**Saccharomyces cerevisiae Mannan polymerase complexes subunit MNN9 (MNN9)**

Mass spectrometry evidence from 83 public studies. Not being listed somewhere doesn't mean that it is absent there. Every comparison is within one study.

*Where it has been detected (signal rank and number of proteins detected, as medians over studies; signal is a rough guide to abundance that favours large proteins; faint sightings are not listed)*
cultured cells  no. 1100 of 3200 (71 studies, middle half 860 to 1200)
meiotic cells  no. 1100 of 2600 (1 study)
colonies  no. 1400 of 2500 (1 study)

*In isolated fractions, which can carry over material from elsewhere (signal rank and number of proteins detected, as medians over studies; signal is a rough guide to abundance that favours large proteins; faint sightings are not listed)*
cultured cells, carbonate-washed membranes  no. 150 of 2900 (1 study)
cultured cells, ER membranes, Elo3 immunoisolation  no. 140 of 2100 (1 study)
cultured cells, 12,000 g pellet  no. 260 of 3600 (1 study)
cultured cells, 24,000 g pellet  no. 290 of 3400 (1 study)
cultured cells, ER membranes, Rtn1 immunoisolation  no. 250 of 1600 (1 study)
cultured cells, 6,000 g pellet  no. 430 of 4000 (1 study)
cultured cells, vacuolar membrane  no. 370 of 2600 (1 study)
cultured cells, crude membranes  no. 510 of 3500 (1 study)
cultured cells, 1,000 g pellet  no. 580 of 3900 (1 study)
cultured cells, 78,000 g pellet  no. 510 of 2800 (1 study)
cultured cells, 3,000 g pellet  no. 610 of 3900 (1 study)
cultured cells, chromatin  no. 680 of 4000 (1 study)
cultured cells, vacuoles  no. 530 of 2100 (1 study)
cultured cells, mitochondria  no. 730 of 2900 (2 studies, 650 to 800)
cultured cells, insoluble fraction  no. 800 of 3000 (2 studies, 780 to 810)
cultured cells, nucleus  no. 880 of 3300 (1 study)

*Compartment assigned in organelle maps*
Golgi apparatus  yeast cells
golgi apparatus  yeast cells

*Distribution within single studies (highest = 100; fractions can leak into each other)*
fractions of cultured cells: ER membranes, Rtn1 immunoisolation 100, carbonate-washed membranes 67, crude membranes 27, whole 10
fractions of cultured cells: 12,000 g pellet 100, 24,000 g pellet 89, 6,000 g pellet 74, 3,000 g pellet 57, down to cytosol 2

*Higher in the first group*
nitrogen limitation (C/N 50) vs carbon limitation [Saccharomyces cerevisiae chemostat cultures at dilution rate 0.2 per hour]: 1.5x (n=2)

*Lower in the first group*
NatB catalytic subunit (naa20) knockout vs wild type, both in synthetic complete medium at 30 °C [BY4741 yeast cells]: 1.5x (n=4)
desiccated and rehydrated soluble fraction vs total lysate [clarified lysate of Saccharomyces cerevisiae BY4742 cells from log-phase culture]: 2.7x (n=3)

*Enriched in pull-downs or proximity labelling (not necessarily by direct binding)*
Mcm4-GFP pull-down vs untagged control, both with MMS [GFP-trap pull-downs from Saccharomyces cerevisiae W303 cells]: quantified only in Mcm4-GFP, MMS (n=3)
ALFA-tagged Lcb1 pull-down vs untagged control pull-down [anti-ALFA pull-downs from Saccharomyces cerevisiae cells]: 2.5x (n=3)

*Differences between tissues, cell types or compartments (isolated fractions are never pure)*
Elo3-isolated ER membranes vs whole cell lysate [Saccharomyces cerevisiae cells expressing Elo3 bait grown in SCD complete medium]: 20x higher (n=3)
Rtn1-isolated ER membranes vs whole cell lysate [Saccharomyces cerevisiae cells expressing Rtn1 bait grown in SCD complete medium]: 19x higher (n=3)